HEAT repeat containing 3 (HEATR3), Bos taurus [A0JN78]

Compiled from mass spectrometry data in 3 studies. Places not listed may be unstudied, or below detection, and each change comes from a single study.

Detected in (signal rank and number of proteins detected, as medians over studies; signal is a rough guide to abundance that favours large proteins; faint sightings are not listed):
MDBK cells (Bos taurus with Caprine alphaherpesvirus 1)  no. 1400 of 3100 (1 study)
MDBK cells  no. 1400 of 3100 (1 study)
myoblasts  no. 2500 of 4800 (1 study)
granulosa cells  no. 2400 of 4100 (1 study)

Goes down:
primary bovine myoblast lines derived from skeletal muscle and expanded in culture | conventional differentiation medium vs undifferentiated myoblasts in myoblast medium | 2.1× (n=2)